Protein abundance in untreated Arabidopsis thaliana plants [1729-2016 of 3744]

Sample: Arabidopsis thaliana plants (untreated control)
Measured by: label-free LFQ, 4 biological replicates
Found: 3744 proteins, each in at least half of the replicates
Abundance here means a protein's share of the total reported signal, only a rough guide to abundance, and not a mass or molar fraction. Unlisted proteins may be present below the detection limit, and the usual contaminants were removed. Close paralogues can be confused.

At2g20490 (H/ACA ribonucleoprotein complex subunit 3-like protein): 51 ppm; FTSH11 (ATP-dependent zinc metalloprotease FTSH 11, chloroplastic/mitochondrial): 51 ppm; SOQ1 (Protein SUPPRESSOR OF QUENCHING 1, chloroplastic): 51 ppm; PDIL1-6 (Protein disulfide isomerase-like 1-6): 51 ppm; PDIL1-3 (Protein disulfide isomerase-like 1-3): 51 ppm; PDC2 (Pyruvate decarboxylase 2): 51 ppm; CRC (12S seed storage protein CRC): 51 ppm; SYP71 (Syntaxin-71): 50 ppm.
PDIL2-2 (Protein disulfide-isomerase like 2-2): 50 ppm; PRP39-1 (Pre-mRNA-processing factor 39-1): 50 ppm; PAP2 (Probable plastid-lipid-associated protein 2, chloroplastic): 50 ppm; At2g47970 (NPL4-like protein 2): 50 ppm; BSK7 (Serine/threonine-protein kinase BSK7): 50 ppm; SCPL26 (Serine carboxypeptidase-like 26): 50 ppm; PP2A1 (Serine/threonine-protein phosphatase PP2A-1 catalytic subunit): 50 ppm; STL2P (SEC12-like protein 2): 50 ppm.
AT4G33360 (farnesol dehydrogenase): 50 ppm; PER69 (Peroxidase 69): 50 ppm; RHIP1 (RGS1-HXK1-interacting protein 1): 50 ppm; At5g23890 (AT5G23890 protein): 50 ppm; LKHA4 (Leucine aminopeptidase): 50 ppm; RAF1.2 (Rubisco accumulation factor 1.2, chloroplastic): 50 ppm; SBT1.8 (Subtilisin-like protease SBT1.8): 50 ppm; MT-CYB (Cytochrome b): 49 ppm.
SSL10 (Protein STRICTOSIDINE SYNTHASE-LIKE 10): 49 ppm; CRT3 (Calreticulin-3): 49 ppm; UBP14 (Ubiquitin carboxyl-terminal hydrolase 14): 49 ppm; TIL (Temperature-induced lipocalin-1): 49 ppm; MSR4 (Peptide methionine sulfoxide reductase A4, chloroplastic): 49 ppm; CSN1 (COP9 signalosome complex subunit 1): 49 ppm; At5g42570 (Endoplasmic reticulum transmembrane protein): 49 ppm; NUP155 (Nuclear pore complex protein NUP155): 49 ppm.
RABG3A (Ras-related protein RABG3a): 49 ppm; At5g19140 ((thale cress) hypothetical protein): 49 ppm; ARP4 (Actin-related protein 4): 49 ppm; AGT2 (Alanine--glyoxylate aminotransferase 2 homolog 1, mitochondrial): 49 ppm; LRR-RLK (Probable leucine-rich repeat receptor-like serine/threonine-protein kinase At3g14840): 49 ppm; PDIL5-2 (Protein disulfide-isomerase 5-2): 48 ppm; At5g64270 (Nuclear protein-like): 48 ppm; At1g28350 (Tyrosine--tRNA ligase 2, cytoplasmic): 48 ppm.
ANN4 (Annexin D4): 48 ppm; MDAR4 (Monodehydroascorbate reductase 4, peroxisomal): 48 ppm; NSN1 (Guanine nucleotide-binding protein-like NSN1): 48 ppm; MEFG2/MEFG1 (Elongation factor G-2, mitochondrial): 48 ppm; GLP4 (Germin-like protein subfamily 2 member 1): 48 ppm; PHYLLO (Protein PHYLLO, chloroplastic): 48 ppm; RABF1 (Ras-related protein RABF1): 48 ppm; LPA3 (Protein LPA3): 48 ppm, found in 3 of 4.
FER (Receptor-like protein kinase FERONIA): 47 ppm; Y3IP1 (Ycf3-interacting protein 1, chloroplastic): 47 ppm; RPL28 (Large ribosomal subunit protein bL28c): 47 ppm; SOT12 (Cytosolic sulfotransferase 12): 47 ppm; WPP2 (WPP domain-containing protein 2): 47 ppm; SDR4 (Short-chain dehydrogenase reductase 4): 47 ppm; PHB1 (Prohibitin-1, mitochondrial): 47 ppm; VHA-d2 (V-type proton ATPase subunit d2): 47 ppm.
MVP1 (Inactive GDSL esterase/lipase-like protein 25): 47 ppm; UGT79B2 (UDP-glycosyltransferase 79B2): 47 ppm; PER38 (Peroxidase 38): 47 ppm; At4g25900 (glucose-6-phosphate 1-epimerase): 47 ppm; At2g25280 (Protein MEMO1): 47 ppm; UGT89C1 (Flavonol 7-O-rhamnosyltransferase): 47 ppm; At1g36730 (Probable eukaryotic translation initiation factor 5-1): 47 ppm; At3g02880 (Probable inactive receptor kinase At3g02880): 47 ppm.
CLB (Calcium-dependent lipid-binding protein): 47 ppm; At5g66420 (AT5g66420/K1F13_7): 47 ppm; FLN1 (Fructokinase-like 1, chloroplastic): 46 ppm; B''BETA/B''GAMMA (Serine/threonine protein phosphatase 2A regulatory subunit B''beta): 46 ppm; RIBA1 (Bifunctional riboflavin biosynthesis protein RIBA 1, chloroplastic): 46 ppm; ADF1 (Actin-depolymerizing factor 1): 46 ppm; APR2 (5'-adenylylsulfate reductase 2, chloroplastic): 46 ppm; At5g64130 ((thale cress) hypothetical protein): 46 ppm.
NDB2 (External alternative NAD(P)H-ubiquinone oxidoreductase B2, mitochondrial): 46 ppm; CIPK26 (CBL-interacting serine/threonine-protein kinase 26): 46 ppm; At5g37475 (Eukaryotic translation initiation factor 3 subunit J): 46 ppm; At2g44760 (Dihydroorotate dehydrogenase (DUF3598)): 46 ppm; At1g14210 (Uncharacterized protein): 46 ppm; At5g02940 (Putative ion channel POLLUX-like 1): 46 ppm; PMAT1 (Phenolic glucoside malonyltransferase 1): 46 ppm; At5g53140 (Probable protein phosphatase 2C 76): 46 ppm.
At4g36750 (Probable NAD(P)H dehydrogenase (quinone) FQR1-like 2): 46 ppm; At5g64460 (Phosphoglycerate mutase-like protein 1): 46 ppm; At5g11810 (Uncharacterized protein): 46 ppm; At5g47030 (ATP synthase subunit delta', mitochondrial): 46 ppm; RH7 (DEAD-box ATP-dependent RNA helicase 7): 46 ppm; PYL1 (Abscisic acid receptor PYL1): 45 ppm; ALDH3H1 (Aldehyde dehydrogenase family 3 member H1): 45 ppm; At1g63610 (Uncharacterized protein): 45 ppm.
APK1 (Adenylyl-sulfate kinase 1, chloroplastic): 45 ppm; LA1 (La protein 1): 45 ppm; At4g29120 (Probable 3-hydroxyisobutyrate dehydrogenase-like 1, mitochondrial): 45 ppm; FTSH1 (ATP-dependent zinc metalloprotease FTSH 1, chloroplastic): 45 ppm; At1g54220 (Dihydrolipoyllysine-residue acetyltransferase component 3 of pyruvate dehydrogenase complex, mitochondrial): 45 ppm; SEC10a (Exocyst complex component SEC10a): 45 ppm; At1g65270 (ER membrane protein complex subunit 10): 45 ppm; MSBP2 (Membrane steroid-binding protein 2): 45 ppm.
At1g52730 (Serine-threonine kinase receptor-associated protein): 45 ppm; CBP60E (Calmodulin-binding protein 60 E): 45 ppm, found in 2 of 4; SG1 (protein SLOW GREEN 1, chloroplastic): 45 ppm; PER50 (Peroxidase 50): 45 ppm; IMPA6 (Importin subunit alpha-6): 45 ppm; AT5G06110 (ZUOTIN-RELATED FACTOR 1b, gonidialess A/Zuotin related factor A2, gonidialess A/Zuotin related factor A1): 45 ppm; At1g09870 (Multiple inositol polyphosphate phosphatase 1): 45 ppm; GSTU17 (Glutathione S-transferase U17): 45 ppm.
BCA5 (Beta carbonic anhydrase 5, chloroplastic): 45 ppm; SBT4.12 (Subtilisin-like protease SBT4.12): 45 ppm; At4g27720.1 (Molybdate-anion transporter): 44 ppm; ADH1 (Alcohol dehydrogenase class-P): 44 ppm; CML20 (Probable calcium-binding protein CML20): 44 ppm; LTD (Protein LHCP TRANSLOCATION DEFECT): 44 ppm; ERF1-1 (Eukaryotic peptide chain release factor subunit 1-1): 44 ppm; RPS21C (Small ribosomal subunit protein eS21y): 44 ppm, found in 2 of 4.
FAP1 (Fatty-acid-binding protein 1): 44 ppm; PIP2-2 (Aquaporin PIP2-2): 44 ppm, found in 3 of 4; RH5 (DEAD-box ATP-dependent RNA helicase 5): 44 ppm; CYTB5-B (Cytochrome b5 isoform B): 44 ppm; BSK1 (Serine/threonine-protein kinase BSK1): 44 ppm; CYP71B26 (Cytochrome P450 71B26): 44 ppm; At3g60450 (Phosphoglycerate mutase family protein): 44 ppm; CLPP2 (ATP-dependent Clp protease proteolytic subunit 2, mitochondrial): 44 ppm.
At3g59980 ((thale cress) hypothetical protein): 44 ppm; At3g02730 (Thioredoxin F1, chloroplastic): 44 ppm; VHA-G1 (V-type proton ATPase subunit G1): 44 ppm; At2g35450 (Uncharacterized protein At2g35450): 44 ppm; AT4G14420.1: 43 ppm; FTSH8 (ATP-dependent zinc metalloprotease FTSH 8, chloroplastic): 43 ppm; At1g44835 (YbaK/aminoacyl-tRNA synthetase-associated domain-containing protein): 43 ppm; SMD3B (Small nuclear ribonucleoprotein SmD3b): 43 ppm.
AT2G21270 (ubiquitin fusion degradation 1): 43 ppm; AP2M (AP-2 complex subunit mu): 43 ppm; DCP5 (Protein decapping 5): 43 ppm; PTAC2 (Pentatricopeptide repeat-containing protein At1g74850, chloroplastic): 43 ppm; UBC7 (Ubiquitin-conjugating enzyme E2 7): 43 ppm; STR2 (Thiosulfate/3-mercaptopyruvate sulfurtransferase 2): 43 ppm; At5g24710 (Transducin/WD40-2 Protien): 43 ppm; EPSIN1 (Clathrin interactor EPSIN 1): 43 ppm.
At5g48960 (HAD-superfamily hydrolase, subfamily IG, 5'-nucleotidase): 43 ppm; CHI1 (Chalcone--flavanone isomerase 1): 43 ppm; DRT102 (DNA damage-repair/toleration protein DRT102): 43 ppm; CEQORH (Chloroplast envelope quinone oxidoreductase homolog): 43 ppm, found in 3 of 4; HST (Shikimate O-hydroxycinnamoyltransferase): 43 ppm; JAL10 (Jacalin-related lectin 10): 43 ppm; At4g02370 (AT4g02370 protein): 43 ppm, found in 3 of 4; ISPD (2-C-methyl-D-erythritol 4-phosphate cytidylyltransferase, chloroplastic): 43 ppm.
At3g12345 ((thale cress) hypothetical protein): 43 ppm; RPS23B/RPS23A (Small ribosomal subunit protein uS12y): 42 ppm; ABCC14 (ABC transporter C family member 14): 42 ppm; EMB1796 (Pentatricopeptide repeat-containing protein At3g49240, mitochondrial): 42 ppm; At5g44500 (Small nuclear ribonucleoprotein-associated protein): 42 ppm; GRXS17 (Monothiol glutaredoxin-S17): 42 ppm; ATR2 (NADPH--cytochrome P450 reductase 2): 42 ppm; At2g17340 (Damage-control phosphatase At2g17340): 42 ppm.
LSMT-L ([Fructose-bisphosphate aldolase]-lysine N-methyltransferase, chloroplastic): 42 ppm; At4g29700 (Uncharacterized protein): 42 ppm; At2g36835 ((thale cress) hypothetical protein): 42 ppm; NFS2 (Cysteine desulfurase 1, chloroplastic): 42 ppm; At3g07680 (Transmembrane emp24 domain-containing protein p24beta2): 42 ppm; RIN1 (RuvB-like protein 1): 42 ppm; FKBP16-4 (Peptidyl-prolyl cis-trans isomerase FKBP16-4, chloroplastic): 42 ppm; ATR1 (NADPH--cytochrome P450 reductase 1): 42 ppm.
FMOGS-OX1 (Flavin-containing monooxygenase FMO GS-OX1): 42 ppm; CDI (Protein CDI): 42 ppm, found in 3 of 4; AT3G28300.1: 42 ppm; At2g22400 (Uncharacterized protein At2g22400): 41 ppm; ERD15 (Protein EARLY RESPONSIVE TO DEHYDRATION 15): 41 ppm; ENODL17 (Early nodulin-like protein 17): 41 ppm, found in 3 of 4; TUBB4 (Tubulin beta-4 chain): 41 ppm, found in 3 of 4; At1g12010 (1-aminocyclopropane-1-carboxylate oxidase 3): 41 ppm.
U2AF35B (Splicing factor U2af small subunit B): 41 ppm; At4g13200 (Uncharacterized protein At4g13200, chloroplastic): 41 ppm; At1g52510 ((thale cress) hypothetical protein): 41 ppm; At1g52670 (biotin/lipoyl attachment domain containing 2, BCCP-Like Protein 1): 41 ppm, found in 3 of 4; VIK (Serine/threonine-protein kinase VIK): 41 ppm; CYSD2 (Bifunctional L-3-cyanoalanine synthase/cysteine synthase D2): 41 ppm, found in 3 of 4; PRP19A (Pre-mRNA-processing factor 19 homolog 1): 41 ppm; UKL1 (Uridine/cytidine kinase UKL1, chloroplastic): 41 ppm.
CDKA-1 (Cyclin-dependent kinase A-1): 41 ppm; EBM (Mannosylglycoprotein endo-beta-mannosidase): 41 ppm; At5g18400 (Anamorsin homolog): 41 ppm; KAT5 (3-ketoacyl-CoA thiolase 5, peroxisomal): 41 ppm; ENO3 (Cytosolic enolase 3): 41 ppm; PSP (Phosphoserine phosphatase, chloroplastic): 40 ppm; At1g66680 (AR401): 40 ppm; At5g08180 (H/ACA ribonucleoprotein complex subunit 2-like protein): 40 ppm.
At5g01010 (Uncharacterized protein At5g01010): 40 ppm; At2g39670 (Radical SAM superfamily protein): 40 ppm; TAAC (Thylakoid ADP,ATP carrier protein, chloroplastic): 40 ppm; CYSD1 (Bifunctional L-3-cyanoalanine synthase/cysteine synthase D1): 40 ppm; At4g30010 (AT4g30010/F6G3_40): 40 ppm; At5g13560 (At5g13560): 40 ppm; BASS2 (Sodium/pyruvate cotransporter BASS2, chloroplastic): 40 ppm; PDF1B (Peptide deformylase 1B, chloroplastic/mitochondrial): 40 ppm.
At1g47710 (Serpin-ZX): 40 ppm; GLX2-2 (Hydroxyacylglutathione hydrolase cytoplasmic): 40 ppm, found in 3 of 4; SNX1 (Sorting nexin 1): 40 ppm; EMB2369 (Leucine--tRNA ligase, chloroplastic/mitochondrial): 40 ppm; RPN9B (26S proteasome non-ATPase regulatory subunit 13 homolog B): 40 ppm; AT3G50590.2: 40 ppm; At5g42100 (Glucan endo-1,3-beta-glucosidase 10): 40 ppm; MIK2 (MDIS1-interacting receptor like kinase 2): 40 ppm.
At1g23100 (Protein groES): 40 ppm; PRL1 (Protein pleiotropic regulatory locus 1): 40 ppm; DPL1 (Sphingosine-1-phosphate lyase): 40 ppm; QPT (Nicotinate-nucleotide pyrophosphorylase [carboxylating], chloroplastic): 40 ppm; At2g44050 (6,7-dimethyl-8-ribityllumazine synthase, chloroplastic): 39 ppm; UBP12 (Ubiquitin C-terminal hydrolase 12): 39 ppm; TPLATE (Protein TPLATE): 39 ppm; PRF3 (Profilin-3): 39 ppm, found in 3 of 4.
PYRD (Dihydroorotate dehydrogenase (quinone), mitochondrial): 39 ppm; BIG (Auxin transport protein BIG): 39 ppm; COX5B-2 (Cytochrome c oxidase subunit 5b-2, mitochondrial): 39 ppm; GAMMACA3 (Gamma carbonic anhydrase 3, mitochondrial): 39 ppm; NRPB2 (DNA-directed RNA polymerase II subunit 2): 39 ppm; RTNLB5 (Reticulon-like protein B5): 39 ppm, found in 3 of 4; PIP2-4 (Probable aquaporin PIP2-4): 39 ppm, found in 3 of 4; LPAT1 (1-acyl-sn-glycerol-3-phosphate acyltransferase LPAT1, chloroplastic): 39 ppm.
AMI1 (Amidase 1): 39 ppm; ALY3 (THO complex subunit 4C): 39 ppm; EIF6-2 (Eukaryotic translation initiation factor 6-2): 39 ppm, found in 3 of 4; YIP4B (Protein YIP4b): 39 ppm; FER4 (Ferritin-4, chloroplastic): 39 ppm; HLB1 (Protein HLB1): 39 ppm; RP1 (Pyruvate, phosphate dikinase regulatory protein 1, chloroplastic): 39 ppm; PTAC5 (Protein disulfide isomerase pTAC5, chloroplastic): 39 ppm.
UPL2/UPL1 (E3 ubiquitin-protein ligase UPL2): 39 ppm, found in 3 of 4; PIP (Proline iminopeptidase): 39 ppm; At1g11930 (Pyridoxal phosphate homeostasis protein): 39 ppm; AT2G37970.1 (haem-binding protein 2, cytosolic heme (tetrapyrrole) binding protein 2): 39 ppm, found in 3 of 4; At1g14170 (F7A19.25 protein): 39 ppm, found in 3 of 4; UGT73C5 (UDP-glycosyltransferase 73C5): 38 ppm; AP1M2 (AP-1 complex subunit mu-2): 38 ppm; RPN3B (26S proteasome non-ATPase regulatory subunit 3 homolog B): 38 ppm.
AT2G21385 (CONSERVED IN THE GREEN LINEAGE AND DIATOMS 11, biogenesis factors required for ATP synthase 3): 38 ppm; SGT1A (Protein SGT1 homolog A): 38 ppm, found in 3 of 4; REC2 (Protein REDUCED CHLOROPLAST COVERAGE 2): 38 ppm; AT2G34560 (conserved in ciliated species and in the land plants 1): 38 ppm; PAO (Pheophorbide a oxygenase, chloroplastic): 38 ppm; At1g69510 (cAMP-regulated phosphoprotein 19-related protein): 38 ppm; AT1G20220.1: 38 ppm; AT1G21630 (Arabidopsis thaliana EH domain containing protein 2): 38 ppm.
NAA10 (N-terminal acetyltransferase A complex catalytic subunit NAA10): 38 ppm; AT1G05250.1 (peroxidase 2): 38 ppm; At4g17560 (Large ribosomal subunit protein bL19cz): 38 ppm, found in 3 of 4; MIC60 (MICOS complex subunit MIC60, mitochondrial): 38 ppm; SPPA (Serine protease SPPA, chloroplastic): 38 ppm; EFTS (Elongation factor Ts, mitochondrial): 38 ppm; RE (Protein RETICULATA, chloroplastic): 38 ppm; At1g06550 (3-hydroxyisobutyryl-CoA hydrolase-like protein 5): 38 ppm.
PHOT2 (Phototropin-2): 37 ppm; AT3G59820.4 (leucine zipper-EF-hand-containing transmembrane protein 1): 37 ppm; rpl20 (Large ribosomal subunit protein bL20c): 37 ppm; RH26 (DEAD-box ATP-dependent RNA helicase 26): 37 ppm; CYP97B3 (Cytochrome P450 97B3, chloroplastic): 37 ppm; GSTU27 (Glutathione S-transferase U27): 37 ppm; CLASP (CLIP-associated protein): 37 ppm; DHNAT1 (1,4-dihydroxy-2-naphthoyl-CoA thioesterase 1): 37 ppm.
OEP37 (Outer envelope pore protein 37, chloroplastic): 37 ppm; At3g18410 (NADH dehydrogenase [ubiquinone] 1 beta subcomplex subunit 10-B): 37 ppm; RPS10A (Small ribosomal subunit protein eS10z): 37 ppm, found in 3 of 4; PER31 (Peroxidase 31): 37 ppm; AAE5 (Probable acyl-activating enzyme 5, peroxisomal): 37 ppm; PVA12 (Vesicle-associated protein 1-2): 37 ppm; OEP80 (Outer envelope protein 80, chloroplastic): 37 ppm; RABE1D (Ras-related protein RABE1d): 37 ppm.
At1g60070 (AP-1 complex subunit gamma-2): 37 ppm; STR16 (Thiosulfate sulfurtransferase 16, chloroplastic): 37 ppm; EIF2A (Eukaryotic translation initiation factor 2 subunit alpha): 37 ppm, found in 3 of 4; RPP2D (Large ribosomal subunit protein P2w): 37 ppm; CYP51G1 (Sterol 14-demethylase): 36 ppm; CPFTSY (Cell division protein FtsY homolog, chloroplastic): 36 ppm; CYP28 (Peptidyl-prolyl cis-trans isomerase CYP28, chloroplastic): 36 ppm; AT4G00860.1 (Arabidopsis thaliana ozone-induced protein 1): 36 ppm.
MES3 (Methylesterase 3): 36 ppm; PES (Pescadillo homolog): 36 ppm, found in 3 of 4; TMN7 (Transmembrane 9 superfamily member 7): 36 ppm; At5g01210 (AT5g01210/F7J8_190): 36 ppm; PPD5 (PsbP domain-containing protein 5, chloroplastic): 36 ppm; PUX10 (Plant UBX domain-containing protein 10): 36 ppm; INVE (Alkaline/neutral invertase E, chloroplastic): 36 ppm; HSP70-2/HSP70-18 (Heat shock 70 kDa protein 2): 36 ppm.
KLCR1 (Protein KINESIN LIGHT CHAIN-RELATED 1): 36 ppm; LON1 (Lon protease homolog 1, mitochondrial): 36 ppm; CYP21-4 (Peptidyl-prolyl cis-trans isomerase CYP21-4): 36 ppm; At2g45990 (Ribosomal RNA small subunit methyltransferase G): 36 ppm; BETAA-AD (Beta-adaptin-like protein A): 35 ppm; BGLU42 (Beta-glucosidase 42): 35 ppm; AT3G05600 (Epoxide hydrolase 1): 35 ppm; HEXO1 (Beta-hexosaminidase 1): 35 ppm.